== ALS2 C-terminal-like protein (ALS2CL) in Homo sapiens ==

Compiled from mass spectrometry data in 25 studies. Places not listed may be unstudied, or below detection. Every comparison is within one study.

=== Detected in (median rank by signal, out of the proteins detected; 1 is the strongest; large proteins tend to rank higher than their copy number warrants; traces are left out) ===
- organotypic epidermis | rank 3000 of 6700 (1 study)
- skin organoid epidermis | rank 3300 of 7100 (1 study)
- skin | rank 2300 of 3400 (1 study)
- bronchial epithelial cells | rank 3000 of 5500 (1 study)
- bronchial epithelial cells (Homo sapiens with Severe acute respiratory syndrome-related coronavirus) | rank 3000 of 5400 (1 study)
- bronchial epithelial cells (Homo sapiens with Severe acute respiratory syndrome coronavirus 2) | rank 3200 of 5400 (1 study)
- SNU-C5 cells (Homo sapiens with Escherichia coli) | rank 4400 of 9100 (1 study)
- esophagus | rank 3600 of 6000 (1 study)
- SNU-C5 cells | rank 4300 of 8000 (1 study)
- HPAC cells | rank 4000 of 6100 (1 study)
- HaCaT cells | rank 4600 of 8400 (1 study)
- SW1990 cells | rank 4600 of 7000 (1 study)
- MCF10A cells | rank 4700 of 6800 (2 studies, 4400 to 5000)
- NCI-H1568 cells | rank 4900 of 7200 (1 study)
- kidney tubular epithelial cells | rank 6100 of 9200 (1 study)

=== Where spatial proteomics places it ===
- cytosol | NCI-H2009 cells

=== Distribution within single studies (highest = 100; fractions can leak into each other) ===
- HCC1937 cells 100, HCC1954 cells 53, SK-BR-3 cells 51, HCC70 cells 42, down to LCC2 cells 27
- HCC1937 cells 100, SUM185PE cells 86, MDA-MB-231 cells 85, MDA-MB-468 cells 68, down to BT-549 cells 38

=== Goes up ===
- DRESS vs healthy skin, in pan-cytokeratin-positive keratinocytes laser-microdissected from FFPE skin biopsies of people: 1.8x (n=5)
- PHD2 and GSTP1 double knockout vs control, in human HT29 colorectal cancer cells: 2x (n=3)
- palbociclib (7 days) vs DMSO, in serum-containing medium, in human MDA-MB-231 breast cancer cells: 1.9x (n=2)
- palbociclib (7 days) vs DMSO, serum-free medium for the last 24 h, in human MDA-MB-231 breast cancer cells: 1.7x (n=3)
- CTCF degradation by IAA (48 h) vs untreated, in human SEM B-cell acute lymphoblastic leukemia cells carrying an auxin-inducible degron on CTCF: 1.4x (n=3)
- acidic pH 6.4 vs pH 7.4, both in hypoxia, in human SW1222 colorectal cancer cells: 1.7x (n=3)

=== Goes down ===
- gefitinib-resistant HCC827/GR vs parental HCC827, in human HCC827 lung adenocarcinoma cells: quantified only in HCC827 parental (n=3)
- large cell neuroendocrine carcinoma vs adenocarcinoma, in early-stage non-small cell lung cancer tumours: 1.6x (n=10)
- IFN-γ (48 h) vs no IFN-γ, both with negative control siRNA, in human NCI-H1944 lung adenocarcinoma cells: 1.3x (n=3)
- IFN-γ (48 h) vs no IFN-γ, both with PTP4A1 siRNA, in human NCI-H1944 lung adenocarcinoma cells: 1.4x (n=3)
- 10 µM TBBPA vs DMSO (4 days), in in vitro differentiated human SGBS adipocytes: quantified only in DMSO 4 days (n=4)
- 10 µM TCBPA vs DMSO (4 days), in in vitro differentiated human SGBS adipocytes: quantified only in DMSO 4 days (n=4)
- 10 µM TCBPS vs DMSO (4 days), in in vitro differentiated human SGBS adipocytes: 2.4x (n=4)
- 10 µM TBBPA vs DMSO (8 days), in in vitro differentiated human SGBS adipocytes: quantified only in DMSO 8 days (n=4); this study has 2 more such comparisons
- TBXT-inhibiting DARPin D4 vs control DARPin E3_5, both with non-targeting sgRNA, in human UM-Chor1 chordoma cells expressing Cas9: 1.8x (n=3)
- TBXT-inhibiting DARPin D4 vs control DARPin E3_5, both with IGFBP3 knockout, in human UM-Chor1 chordoma cells expressing Cas9: 1.7x (n=3)

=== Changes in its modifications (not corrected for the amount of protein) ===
- S636 phosphorylation (Q60I27): 10% serum (10 min) vs untreated, in human DLD-1 cells: 2.6x lower (n=4)
- S636 phosphorylation (Q60I27): 10% serum (10 min) vs untreated, in human HaCaT cells: 1.9x lower (n=4)